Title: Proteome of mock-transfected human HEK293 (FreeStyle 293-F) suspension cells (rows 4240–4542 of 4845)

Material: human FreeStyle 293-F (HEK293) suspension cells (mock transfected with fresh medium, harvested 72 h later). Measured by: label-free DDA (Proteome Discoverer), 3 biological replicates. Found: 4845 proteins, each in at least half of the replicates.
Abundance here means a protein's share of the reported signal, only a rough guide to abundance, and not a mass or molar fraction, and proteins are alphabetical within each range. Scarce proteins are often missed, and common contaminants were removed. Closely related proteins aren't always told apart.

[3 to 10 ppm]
Gene name	Protein id	Protein
AACS	Q86V21	Acetoacetyl-CoA synthetase
ACAP2	H7C3Q8	Arf-GAP with coiled-coil, ANK repeat and PH domain-containing protein 2
ACP6	Q9NPH0	Lysophosphatidic acid phosphatase type 6
ACSF3	Q4G176	Malonate--CoA ligase ACSF3, mitochondrial
ADAM17	A6H8L4	ADAM17 protein
ADGRA3	Q8IWK6	Adhesion G protein-coupled receptor A3
AGO1	Q9UL18	Protein argonaute-1
AHCTF1	Q8WYP5	Protein ELYS
AHCYL2	Q96HN2	Adenosylhomocysteinase 3
ALG1	Q9BT22	Chitobiosyldiphosphodolichol beta-mannosyltransferase
ALG12	Q9BV10	Dol-P-Man:Man(7)GlcNAc(2)-PP-Dol alpha-1,6-mannosyltransferase
ANAPC2	Q9UJX6	Anaphase-promoting complex subunit 2
APBB1	A0A075B7G8	Amyloid-beta A4 precursor protein-binding family B member 1
ARFGEF2	Q9Y6D5	Brefeldin A-inhibited guanine nucleotide-exchange protein 2
ARHGAP18	Q8N392	Rho GTPase-activating protein 18
ASF1B	Q9NVP2	Histone chaperone ASF1B
ATE1	O95260	Arginyl-tRNA--protein transferase 1
ATF2	B8ZZU6	Cyclic AMP-dependent transcription factor ATF-2
ATR	A0A590UJ01	Serine/threonine-protein kinase ATR
BAG5	Q9UL15	BAG family molecular chaperone regulator 5
BBX	Q8WY36	HMG box transcription factor BBX
BCAT1	P54687	Branched-chain-amino-acid aminotransferase, cytosolic
BCL9	O00512	B-cell CLL/lymphoma 9 protein
BLM	P54132	RecQ-like DNA helicase BLM
BMP6	P22004	Bone morphogenetic protein 6
BRCA1	P38398	Breast cancer type 1 susceptibility protein
C11orf54	Q9H0W9	Ester hydrolase C11orf54
C12orf45	A0A087WT30	NOP protein chaperone 1
C2CD5	Q86YS7	C2 domain-containing protein 5
C2orf49	Q9BVC5	Ashwin
C3orf38	Q5JPI3	Uncharacterized protein C3orf38
CACHD1	Q5VU97	VWFA and cache domain-containing protein 1
CAMSAP3	Q9P1Y5	Calmodulin-regulated spectrin-associated protein 3
CAP2	A0A087WZ15	Adenylyl cyclase-associated protein
CARNMT1	Q8N4J0	Carnosine N-methyltransferase
CASTOR2	A6NHX0	Cytosolic arginine sensor for mTORC1 subunit 2
CBR3	O75828	Carbonyl reductase [NADPH] 3
CCDC127	Q96BQ5	Coiled-coil domain-containing protein 127
CCDC9	A0A2R8Y4Z8	Coiled-coil domain-containing protein 9
CDC34	P49427	Ubiquitin-conjugating enzyme E2 R1
CDKN2AIPNL	Q96HQ2	CDKN2AIP N-terminal-like protein
CDKN2C	P42773	Cyclin-dependent kinase 4 inhibitor C
CENPH	B3KVZ3	Centromere protein H
CERT1	A0A2R8YEK8	Ceramide transfer protein
CHDH	Q8NE62	Choline dehydrogenase, mitochondrial
CHEK1	O14757	Serine/threonine-protein kinase Chk1
CHM	P24386	Rab proteins geranylgeranyltransferase component A 1
CHN1	P15882	N-chimaerin
CHPT1	Q8WUD6	Cholinephosphotransferase 1
CISD3	P0C7P0	CDGSH iron-sulfur domain-containing protein 3, mitochondrial
CLGN	O14967	Calmegin
CLK3	P49761	Dual specificity protein kinase CLK3
CNN2	B4DDF4	Calponin
CNOT4	O95628	CCR4-NOT transcription complex subunit 4
COL3A1	P02461	Collagen alpha-1(III) chain
COX11	Q9Y6N1	Cytochrome c oxidase assembly protein COX11, mitochondrial
CPNE8	Q86YQ8	Copine-8
CPSF4	B7Z7B0	Cleavage and polyadenylation specificity factor subunit 4
CPT1A	P50416	Carnitine O-palmitoyltransferase 1, liver isoform
CRELD1	A0A669KB87	Protein disulfide isomerase CRELD1
CRELD2	Q6UXH1	Protein disulfide isomerase CRELD2
CSNK1D	H7BYT1	Casein kinase I isoform delta
CST3	P01034	Cystatin-C
CTSH	P09668	Pro-cathepsin H
CTU2	H3BSW6	Cytoplasmic tRNA 2-thiolation protein 2
CUL7	A0A669KAU7	Cullin-7
CWF19L2	Q2TBE0	CWF19-like protein 2
CXCL16	A0A6I8PIU0	C-X-C motif chemokine 16
DACH1	Q9UI36	Dachshund homolog 1
DCP1B	Q8IZD4	mRNA-decapping enzyme 1B
DDHD2	O94830	Triacylglycerol hydrolase DDHD2
DDX56	Q9NY93	Probable ATP-dependent RNA helicase DDX56
DGKE	P52429	Diacylglycerol kinase epsilon
DMD	A0A5H1ZRR9	Dystrophin
DNTTIP2	J3KP30	Deoxynucleotidyltransferase terminal-interacting protein 2
DROSHA	Q9NRR4	Ribonuclease 3
DUS1L	H0YGW8	tRNA-dihydrouridine(16/17) synthase
DYM	Q7RTS9	Dymeclin
ELP4	A0A1W2PNY5	Elongator complex protein 4
EPHA2	P29317	Ephrin type-A receptor 2
EPHB4	Q96L35	Receptor protein-tyrosine kinase
ETHE1	M0QXB5	Persulfide dioxygenase ETHE1, mitochondrial
ETNK1	H0YH69	Ethanolamine kinase 1
EXTL2	Q9UBQ6	Exostosin-like 2
FADS2	O95864	Acyl-CoA 6-desaturase
FAM118B	Q9BPY3	Protein FAM118B
FAM241A	Q8N8J7	Uncharacterized protein FAM241A
FAM76A	Q8TAV0	Protein FAM76A
FBLN1	P23142	Fibulin-1
FBXL20	Q96IG2	F-box/LRR-repeat protein 20
FBXO3	G3V1E0	F-box only protein 3
FBXW9	Q5XUX1	F-box/WD repeat-containing protein 9
FCGRT	P55899	IgG receptor FcRn large subunit p51
FLRT3	Q9NZU0	Leucine-rich repeat transmembrane protein FLRT3
FNBP1L	A0A075B6Q2	Formin-binding protein 1-like
FOXO3	O43524	Forkhead box protein O3
FSTL4	Q6MZW2	Follistatin-related protein 4
FUT8	Q9BYC5	Alpha-(1,6)-fucosyltransferase
GAL3ST1	Q99999	Galactosylceramide sulfotransferase
GALNT10	Q86SR1	Polypeptide N-acetylgalactosaminyltransferase 10
GAP43	P17677	Neuromodulin
GAS1	P54826	Growth arrest-specific protein 1
GAS6	Q14393	Growth arrest-specific protein 6
GATB	O75879	Glutamyl-tRNA(Gln) amidotransferase subunit B, mitochondrial
GGA2	Q9UJY4	ADP-ribosylation factor-binding protein GGA2
GID4	Q8IVV7	Glucose-induced degradation protein 4 homolog
GLB1L2	Q8IW92	Beta-galactosidase-1-like protein 2
GNPDA2	Q8TDQ7	Glucosamine-6-phosphate deaminase 2
GOLGA7	Q7Z5G4	Golgin subfamily A member 7
GOPC	Q9HD26	Golgi-associated PDZ and coiled-coil motif-containing protein
GPRC5C	J9JIE0	G-protein-coupled receptor family C group 5 member C
GTF2H4	Q92759	General transcription factor IIH subunit 4
HAUS1	Q96CS2	HAUS augmin-like complex subunit 1
HDGFL3	Q9Y3E1	Hepatoma-derived growth factor-related protein 3
HEATR5B	Q9P2D3	HEAT repeat-containing protein 5B
HSP90AA4P	Q58FG1	Putative heat shock protein HSP 90-alpha A4
IFIT5	Q13325	Interferon-induced protein with tetratricopeptide repeats 5
INHBB	P09529	Inhibin beta B chain
INPP1	P49441	Inositol polyphosphate 1-phosphatase
INPP5K	C9JZB0	Inositol polyphosphate 5-phosphatase K
INTS11	Q5TA45	Integrator complex subunit 11
INTS9	Q9NV88	Integrator complex subunit 9
IQSEC1	Q6DN90	IQ motif and SEC7 domain-containing protein 1
IRAK1	D3YTB5	Interleukin-1 receptor-associated kinase 1
ITSN1	F8W7U0	Intersectin-1
JMJD6	B2WTI3	Bifunctional arginine demethylase and lysyl-hydroxylase JMJD6
KATNA1	O75449	Katanin p60 ATPase-containing subunit A1
KIAA0100	Q08E86	KIAA0100 protein
LEMD2	Q8NC56	LEM domain-containing protein 2
LHPP	Q9H008	Phospholysine phosphohistidine inorganic pyrophosphate phosphatase
LIPG	Q9Y5X9	Endothelial lipase
LONP2	Q86WA8	Lon protease homolog 2, peroxisomal
LRRC1	Q9BTT6	Leucine-rich repeat-containing protein 1
LRRC4B	Q9NT99	Leucine-rich repeat-containing protein 4B
MAP4K5	Q9Y4K4	Mitogen-activated protein kinase kinase kinase kinase 5
MAPK12	P53778	Mitogen-activated protein kinase 12
MECP2	P51608	Methyl-CpG-binding protein 2
MED22	E7EN96	Mediator complex subunit 22
MED23	Q9ULK4	Mediator of RNA polymerase II transcription subunit 23
MIF4GD	J3QRZ6	MIF4G domain-containing protein
MINK1	Q8N4C8	Misshapen-like kinase 1
MPDZ	B7ZB24	Multiple PDZ domain protein
MPP7	Q5T2T1	MAGUK p55 subfamily member 7
MRC2	Q9UBG0	C-type mannose receptor 2
MRPL52	Q86TS9	Large ribosomal subunit protein mL52
MTMR6	Q9Y217	Phosphatidylinositol-3,5-bisphosphate 3-phosphatase MTMR6
MYL6B	F8W1I5	Myosin light chain 6B
MYO1E	Q12965	Unconventional myosin-Ie
MZT2B	H7C173	Mitotic-spindle organizing protein 2B
N4BP1	O75113	NEDD4-binding protein 1
NCEH1	A0A0A0MTJ9	Neutral cholesterol ester hydrolase 1
NCOR1	E7EVK1	Nuclear receptor corepressor 1
NCR3LG1	Q68D85	Natural cytotoxicity triggering receptor 3 ligand 1
NDUFB2	H7C5B8	Complex I-AGGG
NELL2	Q99435	Protein kinase C-binding protein NELL2
NFKB1	A0A494C1E9	Nuclear factor NF-kappa-B p105 subunit
NFYB	P25208	Nuclear transcription factor Y subunit beta
NIBAN1	Q9BZQ8	Protein Niban 1
NKIRAS2	Q9NYR9	NF-kappa-B inhibitor-interacting Ras-like protein 2
NMT2	O60551	Glycylpeptide N-tetradecanoyltransferase 2
NOL11	Q9H8H0	Nucleolar protein 11
NOL6	Q9H6R4	Nucleolar protein 6
NOL7	Q9UMY1	U3 small nucleolar RNA-associated protein NOL7
NRCAM	C9JYY6	Neuronal cell adhesion molecule
NSD2	O96028	Histone-lysine N-methyltransferase NSD2
NUDT12	Q9BQG2	NAD-capped RNA hydrolase NUDT12
NUP42	C9JYA1	Nucleoporin NUP42
OBI1	Q5W0B1	ORC ubiquitin ligase 1
ODR4	Q5SWX8	Protein odr-4 homolog
OS9	Q13438	Protein OS-9
OSBPL10	Q9BXB5	Oxysterol-binding protein-related protein 10
OSBPL3	Q9H4L5	Oxysterol-binding protein-related protein 3
PAK1IP1	Q9NWT1	p21-activated protein kinase-interacting protein 1
PAXIP1	Q6ZW49	PAX-interacting protein 1
PDPK1	O15530	3-phosphoinositide-dependent protein kinase 1
PEX5	P50542	Peroxisomal targeting signal 1 receptor
PFKFB3	A0A1W2PR17	6-phosphofructo-2-kinase
PGGT1B	P53609	Geranylgeranyl transferase type-1 subunit beta
PGS1	Q32NB8	CDP-diacylglycerol--glycerol-3-phosphate 3-phosphatidyltransferase, mitochondrial
PIBF1	A0A087WUI6	Progesterone-induced-blocking factor 1
PIK3C2A	O00443	Phosphatidylinositol 4-phosphate 3-kinase C2 domain-containing subunit alpha
PIP4K2B	P78356	Phosphatidylinositol 5-phosphate 4-kinase type-2 beta
PIP5K1A	A6PW57	Phosphatidylinositol 4-phosphate 5-kinase type-1 alpha
PITHD1	X6R8S9	PITH domain-containing protein 1
PLD6	Q8N2A8	Mitochondrial cardiolipin hydrolase
PMF1-BGLAP	A0A087WT04	PMF1-BGLAP readthrough
PMS2	P54278	Mismatch repair endonuclease PMS2
POLE2	P56282	DNA polymerase epsilon subunit 2
POLR2I	P36954	DNA-directed RNA polymerase II subunit RPB9
POLR3K	Q9Y2Y1	DNA-directed RNA polymerase III subunit RPC10
POMGNT2	Q8NAT1	Protein O-linked-mannose beta-1,4-N-acetylglucosaminyltransferase 2
POU2F1	A0A0A0MT46	POU domain protein
PPFIBP1	Q86W92	Liprin-beta-1
PPIP5K2	O43314	Inositol hexakisphosphate and diphosphoinositol-pentakisphosphate kinase 2
PPM1L	Q5SGD2	Protein phosphatase 1L
PPP1R12C	K7EL81	Protein phosphatase 1 regulatory subunit 12C
PPP1R14C	Q8TAE6	Protein phosphatase 1 regulatory subunit 14C
PRKAR2B	P31323	cAMP-dependent protein kinase type II-beta regulatory subunit
PROCR	Q9UNN8	Endothelial protein C receptor
PRPF18	Q5T9P8	Pre-mRNA-splicing factor 18
RAB12	A0A3B3ITT1	Ras-related protein Rab-12
RAB24	F8W8H5	Ras-related protein Rab-24
RAB29	O14966	Ras-related protein Rab-7L1
RAB3A	P20336	Ras-related protein Rab-3A
RBSN	Q9H1K0	Rabenosyn-5
REEP3	Q6NUK4	Receptor expression-enhancing protein 3
REEP6	Q96HR9	Receptor expression-enhancing protein 6
RFK	Q969G6	Riboflavin kinase
RIOX1	Q9H6W3	Ribosomal oxygenase 1
RIPK1	Q13546	Receptor-interacting serine/threonine-protein kinase 1
RMND1	A0A2R8Y4J4	Required for meiotic nuclear division protein 1 homolog
RNASE4	P34096	Ribonuclease 4
RNF114	Q9Y508	E3 ubiquitin-protein ligase RNF114
SEC61A2	Q8TC24	Protein transport protein Sec61 subunit alpha isoform 2
SELENOH	H0YE28	Selenoprotein H
SEMA6A	Q9H2E6	Semaphorin-6A
SETD2	Q9BYW2	Histone-lysine N-methyltransferase SETD2
SGCE	A0A2R8Y504	Epsilon-sarcoglycan
SH2D4A	Q9H788	SH2 domain-containing protein 4A
SLAIN2	Q9P270	SLAIN motif-containing protein 2
SLBP	F8W8D3	Histone RNA hairpin-binding protein
SLC25A15	Q9Y619	Mitochondrial ornithine transporter 1
SMAD4	K7EIU8	Mothers against decapentaplegic homolog
SNX18	Q96RF0	Sorting nexin-18
SNX30	Q5VWJ9	Sorting nexin-30
SORBS3	H0YB51	Vinexin
SPATS2	F8VS10	Spermatogenesis-associated serine-rich protein 2
SPATS2L	Q9NUQ6	SPATS2-like protein
SPECC1L	A0A494C1J1	Cytospin-A
SRBD1	Q8N5C6	S1 RNA-binding domain-containing protein 1
STARD3NL	O95772	STARD3 N-terminal-like protein
STK24	B4DR80	Serine/threonine-protein kinase 24
STX10	O60499	Syntaxin-10
SUCO	Q9UBS9	SUN domain-containing ossification factor
SURF1	A0A087WYS9	SURF1-like protein
TAF2	Q6P1X5	Transcription initiation factor TFIID subunit 2
TBC1D10A	B5MD46	TBC1 domain family member 10A
TBCC	Q15814	Tubulin-specific chaperone C
TGFBRAP1	Q8WUH2	Transforming growth factor-beta receptor-associated protein 1
THAP11	Q96EK4	THAP domain-containing protein 11
TMED3	Q9Y3Q3	Transmembrane emp24 domain-containing protein 3
TMEM87A	Q8NBN3	Transmembrane protein 87A
TMF1	P82094	TATA element modulatory factor
TMLHE	Q9NVH6	Trimethyllysine dioxygenase, mitochondrial
TNRC6B	H0Y720	Trinucleotide repeat-containing gene 6B protein
TPST1	O60507	Protein-tyrosine sulfotransferase 1
TRAF2	Q12933	TNF receptor-associated factor 2
TRAPPC2B	P0DI82	Trafficking protein particle complex subunit 2B
TRAPPC6B	Q86SZ2	Trafficking protein particle complex subunit 6B
TRIM24	O15164	Transcription intermediary factor 1-alpha
TRMT11	Q7Z4G4	tRNA (guanine(10)-N(2))-methyltransferase TRMT11
TRMT61A	Q96FX7	tRNA (adenine(58)-N(1))-methyltransferase catalytic subunit TRMT61A
TRNAU1AP	Q9NX07	tRNA selenocysteine 1-associated protein 1
TSC22D3	D6RBL1	TSC22 domain family protein 3
TTC28	Q96AY4	Tetratricopeptide repeat protein 28
TTI2	E5RIH5	TELO2-interacting protein 2
TUT4	Q5TAX3	Terminal uridylyltransferase 4
UHRF1BP1	H7C1J4	Chromosome 6 open reading frame 107, isoform CRA_b
UNC119	Q13432	Protein unc-119 homolog A
UQCC4	Q4G0I0	Ubiquinol-cytochrome c reductase complex assembly factor 4
UTP20	O75691	Small subunit processome component 20 homolog
VHL	P40337	von Hippel-Lindau disease tumor suppressor
VWA8	A3KMH1	von Willebrand factor A domain-containing protein 8
WDCP	Q9H6R7	WD repeat and coiled-coil-containing protein
YOD1	Q5VVQ6	Ubiquitin thioesterase OTU1
ZC3H8	A0A0C4DGZ1	Zinc finger CCCH domain-containing protein 8
ZCCHC9	Q8N567	Zinc finger CCHC domain-containing protein 9
ZNF512B	Q96KM6	Zinc finger protein 512B
ZNF687	F8WCX2	Zinc finger protein 687
ZNF691	Q5VV50	Zinc finger protein 691

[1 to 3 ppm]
Gene	Protein id	Protein
ADAMTS8	Q9UP79	A disintegrin and metalloproteinase with thrombospondin motifs 8
ALG5	Q9Y673	Dolichyl-phosphate beta-glucosyltransferase
ATP11C	A0A067XG54	Phospholipid-transporting ATPase
BMP3	P12645	Bone morphogenetic protein 3
C17orf58	Q2M2W7	UPF0450 protein C17orf58
CETN3	O15182	Centrin-3
COMMD10	Q9Y6G5	COMM domain-containing protein 10
DNAAF2	Q9NVR5	Protein kintoun
EFNB1	P98172	Ephrin-B1
FHL2	Q14192	Four and a half LIM domains protein 2
GSTCD	Q8NEC7	Glutathione S-transferase C-terminal domain-containing protein
HIF1AN	Q9NWT6	Hypoxia-inducible factor 1-alpha inhibitor
INTS1	Q8N201	Integrator complex subunit 1
ITPR3	Q14573	Inositol 1,4,5-trisphosphate-gated calcium channel ITPR3
MED15	G3V1P5	Mediator of RNA polymerase II transcription subunit 15
MTMR14	Q8NCE2	Phosphatidylinositol-3,5-bisphosphate 3-phosphatase MTMR14
NEDD1	Q8NHV4	Protein NEDD1
NPC2	G3V3E8	Epididymal secretory protein E1
PHF10	Q8WUB8	PHD finger protein 10
RBM6	P78332	RNA-binding protein 6
RIPK2	O43353	Receptor-interacting serine/threonine-protein kinase 2
SEMA7A	O75326	Semaphorin-7A
SH2B1	Q9NRF2	SH2B adapter protein 1
STXBP4	B5MCT9	Syntaxin-binding protein 4
SUGP1	Q8IWZ8	SURP and G-patch domain-containing protein 1
SULT1A4	P0DMN0	Sulfotransferase 1A4
TAF7	Q15545	Transcription initiation factor TFIID subunit 7
TRIM32	Q5JVY0	E3 ubiquitin-protein ligase TRIM32
TSEN34	A0A0G2JNK5	tRNA-intron lyase
VPS37B	Q9H9H4	Vacuolar protein sorting-associated protein 37B
WDR54	Q9H977	WD repeat-containing protein 54
WNT5B	Q9H1J7	Protein Wnt-5b
ZFC3H1	O60293	Zinc finger C3H1 domain-containing protein